# SM 40:2;2O

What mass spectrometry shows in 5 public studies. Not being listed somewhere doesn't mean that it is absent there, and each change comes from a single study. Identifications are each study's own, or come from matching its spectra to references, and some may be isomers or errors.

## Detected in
- BE(2) cells (Homo sapiens)	1 study
- CHLA-122 cells (Homo sapiens)	1 study
- CHLA-15 cells (Homo sapiens)	1 study
- A549 cells (Homo sapiens)	1 study
- A549 cells (Homo sapiens with Rickettsia parkeri)	1 study
- MIA PaCa-2 cells (Homo sapiens)	1 study
- PANC-1 cells (Homo sapiens)	1 study
- adipose tissue (Mus musculus)	1 study
- lung (Mus musculus)	1 study

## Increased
- whole-body Gclc knockout vs wild type, both tamoxifen-treated, in serum of adult mice: 1.8× (n=4)